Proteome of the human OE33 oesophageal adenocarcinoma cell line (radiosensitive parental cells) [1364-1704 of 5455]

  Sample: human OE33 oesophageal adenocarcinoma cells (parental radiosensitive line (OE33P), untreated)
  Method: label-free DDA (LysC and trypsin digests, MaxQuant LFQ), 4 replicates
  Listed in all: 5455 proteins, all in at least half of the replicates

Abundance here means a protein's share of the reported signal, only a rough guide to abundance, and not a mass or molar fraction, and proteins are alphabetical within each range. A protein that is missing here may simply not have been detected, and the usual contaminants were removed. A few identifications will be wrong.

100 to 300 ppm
ACBD3 (Golgi resident protein GCP60) [Q9H3P7]; ACSL4 (Long-chain-fatty-acid--CoA ligase 4) [O60488]; AGRN (Agrin) [O00468]; AKAP9 (A-kinase anchor protein 9) [Q99996]; ALDH1B1 (Aldehyde dehydrogenase X, mitochondrial) [P30837]; ASL (Argininosuccinate lyase) [P04424]; ATL2 (Atlastin-2) [Q8NHH9]; ATP1B1 (Sodium/potassium-transporting ATPase subunit beta-1) [P05026]; ATP5MG (ATP synthase F(0) complex subunit g, mitochondrial) [O75964]; BCAR1 (Breast cancer anti-estrogen resistance protein 1) [P56945]; BCAT2 (Branched-chain-amino-acid aminotransferase, mitochondrial) [O15382]; BCS1L (Mitochondrial chaperone BCS1) [Q9Y276]; C11orf68 (UPF0696 protein C11orf68) [Q9H3H3]; CDC73 (Parafibromin) [Q6P1J9]; CHTF18 (Chromosome transmission fidelity protein 18 homolog) [Q8WVB6]; CLTB (Clathrin light chain B) [P09497]; CSNK1A1/CSNK1A1L (Casein kinase I isoform alpha) [P48729]; DHCR24 (Delta(24)-sterol reductase) [Q15392]; DHCR7 (7-dehydrocholesterol reductase) [Q9UBM7]; DNAJC13 (DnaJ homolog subfamily C member 13) [O75165]; DOCK7 (Dedicator of cytokinesis protein 7) [Q96N67]; EED (Polycomb protein EED) [O75530]; EIF2B4 (Translation initiation factor eIF2B subunit delta) [Q9UI10]; ERLIN1 (Erlin-1) [O75477]; FAM50A (Protein FAM50A) [Q14320]; FKBP3 (Peptidyl-prolyl cis-trans isomerase FKBP3) [Q00688].
FOXK1 (Forkhead box protein K1) [P85037]; GAA (Lysosomal alpha-glucosidase) [P10253]; GDF15 (Growth/differentiation factor 15) [Q99988]; GMPPA (Mannose-1-phosphate guanylyltransferase regulatory subunit alpha) [Q96IJ6]; H3BN98 (40S ribosomal protein S15a); IMP3 (U3 small nucleolar ribonucleoprotein protein IMP3) [Q9NV31]; ITGA3 (Integrin alpha-3) [P26006]; KIF11 (Kinesin-like protein KIF11) [P52732]; KLHL11 (Kelch-like protein 11) [Q9NVR0]; LMO7 (LIM domain only protein 7) [Q8WWI1]; LSM14A (Protein LSM14 homolog A) [Q8ND56]; MACF1 (Microtubule actin crosslinking factor 1) [H3BPE1]; MRPL11 (Large ribosomal subunit protein uL11m) [Q9Y3B7]; MRPS7 (Small ribosomal subunit protein uS7m) [Q9Y2R9]; MSH2 (DNA mismatch repair protein Msh2) [P43246]; NANS (N-acetylneuraminate-9-phosphate synthase) [Q9NR45]; NCAPG (Condensin complex subunit 3) [Q9BPX3]; NDUFB10 (NADH dehydrogenase [ubiquinone] 1 beta subcomplex subunit 10) [O96000]; NNT (NAD(P) transhydrogenase, mitochondrial) [Q13423]; NOC3L (Nucleolar complex protein 3 homolog) [Q8WTT2]; NOP16 (Nucleolar protein 16) [Q9Y3C1]; OAS1 (2'-5'-oligoadenylate synthase 1) [P00973]; OAS3 (2'-5'-oligoadenylate synthase 3) [Q9Y6K5]; ORMDL3 (ORM1-like protein 3) [Q8N138]; PCYT1A (Choline-phosphate cytidylyltransferase A) [P49585]; PDLIM7 (PDZ and LIM domain protein 7) [Q9NR12].
PIGS (GPI-anchor transamidase component PIGS) [Q96S52]; POLD1 (DNA polymerase delta catalytic subunit) [P28340]; POLDIP3 (Polymerase delta-interacting protein 3) [Q9BY77]; POLR1A (DNA-directed RNA polymerase I subunit RPA1) [O95602]; PPAT (Amidophosphoribosyltransferase) [Q06203]; PPID (Peptidyl-prolyl cis-trans isomerase D) [Q08752]; PPP1R7 (Protein phosphatase 1 regulatory subunit 7) [Q15435]; RAB11FIP1 (Rab11 family-interacting protein 1) [Q6WKZ4]; RAB18 (Ras-related protein Rab-18) [Q9NP72]; RIF1 (Telomere-associated protein RIF1) [Q5UIP0]; RRM2 (Ribonucleoside-diphosphate reductase subunit M2) [P31350]; SCFD1 (Sec1 family domain-containing protein 1) [Q8WVM8]; SEC63 (Translocation protein SEC63 homolog) [Q9UGP8]; SERPINB6 (Serpin B6) [P35237]; SLC25A1 (Tricarboxylate transport protein, mitochondrial) [P53007]; SNRNP40 (U5 small nuclear ribonucleoprotein 40 kDa protein) [Q96DI7]; SNRPC (U1 small nuclear ribonucleoprotein C) [P09234]; SORBS3 (Vinexin) [O60504]; SORD (Sorbitol dehydrogenase) [Q00796]; SUPT6H (Transcription elongation factor SPT6) [Q7KZ85]; TAP2 (Antigen peptide transporter 2) [Q03519]; TBCA (Tubulin-specific chaperone A) [O75347]; TIMM44 (Mitochondrial import inner membrane translocase subunit TIM44) [O43615]; TOMM22 (Mitochondrial import receptor subunit TOM22 homolog) [Q9NS69]; UQCRB (Cytochrome b-c1 complex subunit 7) [P14927]; ZNF326 (DBIRD complex subunit ZNF326) [Q5BKZ1].

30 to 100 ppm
ABCC1 (Multidrug resistance-associated protein 1) [P33527]; ABCF3 (ATP-binding cassette sub-family F member 3) [Q9NUQ8]; ABHD14B (Putative protein-lysine deacylase ABHD14B) [Q96IU4]; ACOX1 (Peroxisomal acyl-coenzyme A oxidase 1) [Q15067]; ADH5 (Alcohol dehydrogenase class-3) [P11766]; ADRM1 (Proteasomal ubiquitin receptor ADRM1) [Q16186]; AHCTF1 (Protein ELYS) [Q8WYP5]; AHCYL1 (S-adenosylhomocysteine hydrolase-like protein 1) [O43865]; AK4 (Adenylate kinase 4, mitochondrial) [P27144]; AKAP8 (A-kinase anchor protein 8) [O43823]; AKR1A1 (Aldo-keto reductase family 1 member A1) [P14550]; AKR7A2 (Aflatoxin B1 aldehyde reductase member 2) [O43488]; ALDH3A2 (Aldehyde dehydrogenase family 3 member A2) [P51648]; ANKLE2 (Ankyrin repeat and LEM domain-containing protein 2) [Q86XL3]; ANP32E (Acidic leucine-rich nuclear phosphoprotein 32 family member E) [Q9BTT0]; AP1B1 (AP-1 complex subunit beta-1) [Q10567].
AP1G2 (AP-1 complex subunit gamma-like 2) [O75843]; APP (Amyloid-beta precursor protein) [P05067]; ARFGEF2 (Brefeldin A-inhibited guanine nucleotide-exchange protein 2) [Q9Y6D5]; ARHGEF1 (Rho guanine nucleotide exchange factor 1) [Q92888]; ARPC3 (Actin-related protein 2/3 complex subunit 3) [O15145]; ARPC5L (Actin-related protein 2/3 complex subunit 5-like protein) [Q9BPX5]; ATAD2 (ATPase family AAA domain-containing protein 2) [Q6PL18]; BZW2 (eIF5-mimic protein 1) [Q9Y6E2]; CALB2 (Calretinin) [P22676]; CAVIN3 (Caveolae-associated protein 3) [Q969G5]; CCDC86 (Coiled-coil domain-containing protein 86) [Q9H6F5]; CD9 (CD9 antigen) [P21926]; CDC42 (Cell division control protein 42 homolog) [P60953]; CELF1 (CUGBP Elav-like family member 1) [Q92879]; CHERP (Calcium homeostasis endoplasmic reticulum protein) [Q8IWX8]; CISD2 (CDGSH iron-sulfur domain-containing protein 2) [Q8N5K1].
CLPP (ATP-dependent Clp protease proteolytic subunit, mitochondrial) [Q16740]; COPS2 (COP9 signalosome complex subunit 2) [P61201]; COPS6 (COP9 signalosome complex subunit 6) [Q7L5N1]; COX6C (Cytochrome c oxidase subunit 6C) [P09669]; CPPED1 (Serine/threonine-protein phosphatase CPPED1) [Q9BRF8]; CRKL (Crk-like protein) [P46109]; CRNKL1 (Crooked neck-like protein 1) [Q9BZJ0]; CSTF3 (Cleavage stimulation factor subunit 3) [Q12996]; CTNNBL1 (Beta-catenin-like protein 1) [Q8WYA6]; CUL1 (Cullin-1) [Q13616]; CUL3 (Cullin-3) [Q13618]; CUL4B (Cullin-4B) [Q13620]; CYB5R2 (NADH-cytochrome b5 reductase 2) [Q6BCY4]; CYBA (Cytochrome b-245 light chain) [P13498]; CYCS (Cytochrome c) [P99999]; DDX19A (ATP-dependent RNA helicase DDX19A) [Q9NUU7].
DDX20 (Probable ATP-dependent RNA helicase DDX20) [Q9UHI6]; DDX50 (ATP-dependent RNA helicase DDX50) [Q9BQ39]; DDX56 (Probable ATP-dependent RNA helicase DDX56) [Q9NY93]; DHRS7 (Dehydrogenase/reductase SDR family member 7) [Q9Y394]; DHX16 (Pre-mRNA-splicing factor ATP-dependent RNA helicase DHX16) [O60231]; DLST (Dihydrolipoyllysine-residue succinyltransferase component of 2-oxoglutarate dehydrogenase complex, mitochondrial) [P36957]; DNAJA3 (DnaJ homolog subfamily A member 3, mitochondrial) [Q96EY1]; DNAJC2 (DnaJ homolog subfamily C member 2) [Q99543]; DPM1 (Dolichol-phosphate mannosyltransferase subunit 1) [O60762]; DTYMK (Thymidylate kinase) [P23919]; DUSP23 (Dual specificity protein phosphatase 23) [Q9BVJ7]; EIF1AX/EIF1AY (Eukaryotic translation initiation factor 1A, X-chromosomal) [P47813]; EIF4E (Eukaryotic translation initiation factor 4E) [P06730]; ELOC (Elongin-C) [Q15369]; ENDOD1 (Endonuclease domain-containing 1 protein) [O94919]; ESD (S-formylglutathione hydrolase) [P10768].
ESRP1 (Epithelial splicing regulatory protein 1) [Q6NXG1]; EXOSC10 (Exosome complex component 10) [Q01780]; FAM162A (Protein FAM162A) [Q96A26]; FAM98A (Protein FAM98A) [Q8NCA5]; FIS1 (Mitochondrial fission 1 protein) [Q9Y3D6]; FKBP9 (Peptidyl-prolyl cis-trans isomerase FKBP9) [O95302]; FTH1 (Ferritin heavy chain) [P02794]; GALE (UDP-glucose 4-epimerase) [Q14376]; GALNT2 (Polypeptide N-acetylgalactosaminyltransferase 2) [Q10471]; GALNT5 (Polypeptide N-acetylgalactosaminyltransferase 5) [Q7Z7M9]; GAPVD1 (GTPase-activating protein and VPS9 domain-containing protein 1) [Q14C86]; GDPD3 (Lysophospholipase D GDPD3) [Q7L5L3]; GFUS (GDP-L-fucose synthase) [Q13630]; GHITM (Growth hormone-inducible transmembrane protein) [Q9H3K2]; GMDS (GDP-mannose 4,6 dehydratase) [O60547]; GNA11 (Guanine nucleotide-binding protein subunit alpha-11) [P29992].
GNAI3 (Guanine nucleotide-binding protein G(i) subunit alpha-3) [P08754]; GNPDA1 (Glucosamine-6-phosphate deaminase 1) [P46926]; GNPNAT1 (Glucosamine 6-phosphate N-acetyltransferase) [Q96EK6]; GOLGB1 (Golgin subfamily B member 1) [Q14789]; GOLM1 (Golgi membrane protein 1) [Q8NBJ4]; GRPEL1 (GrpE protein homolog 1, mitochondrial) [Q9HAV7]; GRWD1 (Glutamate-rich WD repeat-containing protein 1) [Q9BQ67]; GSTM3 (Glutathione S-transferase Mu 3) [P21266]; GYS1 (Glycogen [starch] synthase, muscle) [P13807]; H0YHG0 (DnaJ homolog subfamily C member 14); HADH (Hydroxyacyl-coenzyme A dehydrogenase, mitochondrial) [Q16836]; HELLS (Lymphoid-specific helicase) [Q9NRZ9]; HEXA (Beta-hexosaminidase subunit alpha) [P06865]; HGH1 (Protein HGH1 homolog) [Q9BTY7]; HIBADH (3-hydroxyisobutyrate dehydrogenase, mitochondrial) [P31937]; HIP1R (Huntingtin-interacting protein 1-related protein) [O75146].
HMGA2 (High mobility group protein HMGI-C) [P52926]; HPCAL1/HPCA (Hippocalcin-like protein 1) [P37235]; ILK (Scaffold protein ILK) [Q13418]; ILVBL (2-hydroxyacyl-CoA lyase 2) [A1L0T0]; IMP4 (U3 small nucleolar ribonucleoprotein protein IMP4) [Q96G21]; INTS7 (Integrator complex subunit 7) [Q9NVH2]; IRF2BP2 (Interferon regulatory factor 2-binding protein 2) [Q7Z5L9]; ITPRID2 (Protein ITPRID2) [P28290]; JPT2 (Jupiter microtubule associated homolog 2) [Q9H910]; LAP3 (Cytosol aminopeptidase) [P28838]; LDLR (Low-density lipoprotein receptor) [P01130]; LEMD2 (LEM domain-containing protein 2) [Q8NC56]; LLGL2 (LLGL scribble cell polarity complex component 2) [Q6P1M3]; LONP1 (Lon protease homolog, mitochondrial) [P36776]; LSM8 (U6 snRNA-associated Sm-like protein LSm8) [O95777]; MACROD1 (ADP-ribose glycohydrolase MACROD1) [Q9BQ69].
MANF (Mesencephalic astrocyte-derived neurotrophic factor) [P55145]; MARK2 (Serine/threonine-protein kinase MARK2) [Q7KZI7]; ME2 (NAD-dependent malic enzyme, mitochondrial) [P23368]; MED24 (Mediator of RNA polymerase II transcription subunit 24) [O75448]; MLEC (Malectin) [Q14165]; MRE11 (Double-strand break repair protein MRE11) [P49959]; MRPL23 (Large ribosomal subunit protein uL23m) [Q16540]; MRPL43 (Large ribosomal subunit protein mL43) [Q8N983]; MRPL44 (Large ribosomal subunit protein mL44) [Q9H9J2]; MRPS16 (Small ribosomal subunit protein bS16m) [Q9Y3D3]; MRPS27 (Small ribosomal subunit protein mS27) [Q92552]; MTDH (Protein LYRIC) [Q86UE4]; MVD (Diphosphomevalonate decarboxylase) [P53602]; MYO18A (Unconventional myosin-XVIIIa) [Q92614]; MYO1E (Unconventional myosin-Ie) [Q12965]; NAA10 (N-alpha-acetyltransferase 10) [P41227].
NARS2 (Asparaginyl-tRNA synthetase) [Q96I59]; NDRG3 (Protein NDRG3) [Q9UGV2]; NDUFA10 (NADH dehydrogenase [ubiquinone] 1 alpha subcomplex subunit 10, mitochondrial) [O95299]; NDUFAB1 (Acyl carrier protein, mitochondrial) [O14561]; NDUFS7 (NADH dehydrogenase [ubiquinone] iron-sulfur protein 7, mitochondrial) [O75251]; NFS1 (Cysteine desulfurase) [Q9Y697]; NHERF1 (Na(+)/H(+) exchange regulatory cofactor NHE-RF1) [O14745]; NIT1 (Deaminated glutathione amidase) [Q86X76]; NOC4L (Nucleolar complex protein 4 homolog) [Q9BVI4]; NPLOC4 (Nuclear protein localization protein 4 homolog) [Q8TAT6]; NPM3 (Nucleoplasmin-3) [O75607]; NT5DC1 (5'-nucleotidase domain-containing protein 1) [Q5TFE4]; NUDT5 (ADP-sugar pyrophosphatase) [Q9UKK9]; NUP107 (Nuclear pore complex protein Nup107) [P57740]; NUP85 (Nuclear pore complex protein Nup85) [Q9BW27]; NUTF2 (Nuclear transport factor 2) [P61970].
NXF1 (Nuclear RNA export factor 1) [Q9UBU9]; OPLAH (5-oxoprolinase) [O14841]; OSBP (Oxysterol-binding protein 1) [P22059]; PABPN1 (Polyadenylate-binding protein 2) [Q86U42]; PACSIN2 (Protein kinase C and casein kinase substrate in neurons protein 2) [Q9UNF0]; PAFAH1B1 (Platelet-activating factor acetylhydrolase IB subunit beta) [P43034]; PAIP1 (Polyadenylate-binding protein-interacting protein 1) [Q9H074]; PAPSS1 (Bifunctional 3'-phosphoadenosine 5'-phosphosulfate synthase 1) [O43252]; PCM1 (Pericentriolar material 1 protein) [Q15154]; PDCD5 (Programmed cell death protein 5) [O14737]; PDCD6 (Programmed cell death protein 6) [O75340]; PDS5A (Sister chromatid cohesion protein PDS5 homolog A) [Q29RF7]; PDS5B (Sister chromatid cohesion protein PDS5 homolog B) [Q9NTI5]; PGP (Glycerol-3-phosphate phosphatase) [A6NDG6]; PLD3 (5'-3' exonuclease PLD3) [Q8IV08]; PMPCA (Mitochondrial-processing peptidase subunit alpha) [Q10713].
PNPO (Pyridoxine-5'-phosphate oxidase) [Q9NVS9]; POLR1C (DNA-directed RNA polymerases I and III subunit RPAC1) [O15160]; POLR2H (DNA-directed RNA polymerases I, II, and III subunit RPABC3) [P52434]; POP1 (Ribonucleases P/MRP protein subunit POP1) [Q99575]; POP7 (Ribonuclease P protein subunit p20) [O75817]; PPA2 (Inorganic pyrophosphatase 2, mitochondrial) [Q9H2U2]; PPP1CB (Serine/threonine-protein phosphatase PP1-beta catalytic subunit) [P62140]; PPP1R12A (Protein phosphatase 1 regulatory subunit 12A) [O14974]; PPP2R5D (Serine/threonine-protein phosphatase 2A 56 kDa regulatory subunit delta isoform) [Q14738]; PPP2R5E (Serine/threonine-protein phosphatase 2A 56 kDa regulatory subunit epsilon isoform) [Q16537]; PPP5C (Serine/threonine-protein phosphatase 5) [P53041]; PPT1 (Palmitoyl-protein thioesterase 1) [P50897]; PRRC2A (Protein PRRC2A) [P48634]; PSMB7 (Proteasome subunit beta type-7) [Q99436]; PUM1 (Pumilio homolog 1) [Q14671]; PWP1 (Periodic tryptophan protein 1 homolog) [Q13610].
PYCR2 (Pyrroline-5-carboxylate reductase 2) [Q96C36]; QSOX1 (Sulfhydryl oxidase 1) [O00391]; RABGGTA (Geranylgeranyl transferase type-2 subunit alpha) [Q92696]; RAVER1 (Ribonucleoprotein PTB-binding 1) [Q8IY67]; RBM15 (RNA-binding protein 15) [Q96T37]; RCN2 (Reticulocalbin-2) [Q14257]; RPF2 (Ribosome production factor 2 homolog) [Q9H7B2]; RPL39P5/RPL39 (Putative ribosomal protein eL39-like 5) [Q59GN2]; RPL7L1 (Ribosomal protein uL30-like) [Q6DKI1]; RPS6KA4 (Ribosomal protein S6 kinase alpha-4) [O75676]; RTKN (Rhotekin) [Q9BST9]; S100A13 (Protein S100-A13) [Q99584]; SACM1L (Phosphatidylinositol-3-phosphatase SAC1) [Q9NTJ5]; SAE1 (SUMO-activating enzyme subunit 1) [Q9UBE0]; SAMD9 (Sterile alpha motif domain-containing protein 9) [Q5K651]; SAMM50 (Sorting and assembly machinery component 50 homolog) [Q9Y512].
SCRN1 (Secernin-1) [Q12765]; SCYL1 (N-terminal kinase-like protein) [Q96KG9]; SDF4 (45 kDa calcium-binding protein) [Q9BRK5]; SDHB (Succinate dehydrogenase [ubiquinone] iron-sulfur subunit, mitochondrial) [P21912]; SDHC (Succinate dehydrogenase cytochrome b560 subunit, mitochondrial) [Q99643]; SEMA3A (Semaphorin-3A) [Q14563]; SLC12A2 (Solute carrier family 12 member 2) [P55011]; SLC16A3 (Monocarboxylate transporter 4) [O15427]; SLC25A12 (Electrogenic aspartate/glutamate antiporter SLC25A12, mitochondrial) [O75746]; SLC27A4 (Long-chain fatty acid transport protein 4) [Q6P1M0]; SLC30A7 (Zinc transporter 7) [Q8NEW0]; SLX9 (Ribosome biogenesis protein SLX9 homolog) [Q9NSI2]; SMAP (Small acidic protein) [O00193]; SMCHD1 (Structural maintenance of chromosomes flexible hinge domain-containing protein 1) [A6NHR9]; SMS (Spermine synthase) [P52788]; SMU1 (WD40 repeat-containing protein SMU1) [Q2TAY7].
SPAG9 (C-Jun-amino-terminal kinase-interacting protein 4) [O60271]; SQSTM1 (Sequestosome-1) [Q13501]; SRP14 (Signal recognition particle 14 kDa protein) [P37108]; SRP54 (Signal recognition particle subunit SRP54) [P61011]; SRP68 (Signal recognition particle subunit SRP68) [Q9UHB9]; SSR3 (Translocon-associated protein subunit gamma) [Q9UNL2]; STAG2 (Cohesin subunit SA-2) [Q8N3U4]; SUCLG2 (Succinate--CoA ligase [GDP-forming] subunit beta, mitochondrial) [Q96I99]; SUGT1 (Protein SGT1 homolog) [Q9Y2Z0]; TAPBP (Tapasin) [O15533]; TBCB (Tubulin-folding cofactor B) [Q99426]; TBCD (Tubulin-specific chaperone D) [Q9BTW9]; TEX10 (Testis-expressed protein 10) [Q9NXF1]; TFG (Protein TFG) [Q92734]; THOC1 (THO complex subunit 1) [Q96FV9]; TKFC (Triokinase/FMN cyclase) [Q3LXA3].
TM9SF4 (Transmembrane 9 superfamily member 4) [Q92544]; TMEM106B (Transmembrane protein 106B) [Q9NUM4]; TMEM97 (Sigma intracellular receptor 2) [Q5BJF2]; TMX2 (Thioredoxin-related transmembrane protein 2) [Q9Y320]; TOMM40 (Mitochondrial import receptor subunit TOM40 homolog) [O96008]; TP53BP1 (TP53-binding protein 1) [Q12888]; TPP1 (Tripeptidyl-peptidase 1) [O14773]; TPP2 (Tripeptidyl-peptidase 2) [P29144]; TPX2 (Targeting protein for Xklp2) [Q9ULW0]; TRIM47 (E3 ubiquitin-protein ligase TRIM47) [Q96LD4]; TRIM56 (E3 ubiquitin-protein ligase TRIM56) [Q9BRZ2]; TRMT10C (tRNA methyltransferase 10 homolog C) [Q7L0Y3]; TRMT61A (tRNA (adenine(58)-N(1))-methyltransferase catalytic subunit TRMT61A) [Q96FX7]; TUBA4A (Tubulin alpha-4A chain) [P68366]; TUBB6 (Tubulin beta-6 chain) [Q9BUF5]; TWF1 (Twinfilin-1) [Q12792].
TXNDC17 (Thioredoxin domain-containing protein 17) [Q9BRA2]; UBE2C (Ubiquitin-conjugating enzyme E2 C) [O00762]; UBQLN2 (Ubiquilin-2) [Q9UHD9]; UPP1 (Uridine phosphorylase 1) [Q16831]; UQCR10 (Cytochrome b-c1 complex subunit 9) [Q9UDW1]; UQCRQ (Cytochrome b-c1 complex subunit 8) [O14949]; USP10 (Ubiquitin carboxyl-terminal hydrolase 10) [Q14694]; UTP4 (U3 small nucleolar RNA-associated protein 4 homolog) [Q969X6]; VASP (Vasodilator-stimulated phosphoprotein) [P50552]; VKORC1L1 (Vitamin K epoxide reductase complex subunit 1-like protein 1) [Q8N0U8]; VMP1 (Vacuole membrane protein 1) [Q96GC9]; VPS29 (Vacuolar protein sorting-associated protein 29) [Q9UBQ0]; WDHD1 (WD repeat and HMG-box DNA-binding protein 1) [O75717]; WDR55 (WD repeat-containing protein 55) [Q9H6Y2]; WDR75 (WD repeat-containing protein 75) [Q8IWA0]; WRNIP1 (ATPase WRNIP1) [Q96S55].
XAB2 (Pre-mRNA-splicing factor SYF1) [Q9HCS7]; XPOT (Exportin-T) [O43592]; YTHDF2 (YTH domain-containing family protein 2) [Q9Y5A9]; ZC3H15 (Zinc finger CCCH domain-containing protein 15) [Q8WU90]; ZC3H18 (Zinc finger CCCH domain-containing protein 18) [Q86VM9]; ZFR (Zinc finger RNA-binding protein) [Q96KR1]; ZNF207 (BUB3-interacting and GLEBS motif-containing protein ZNF207) [O43670].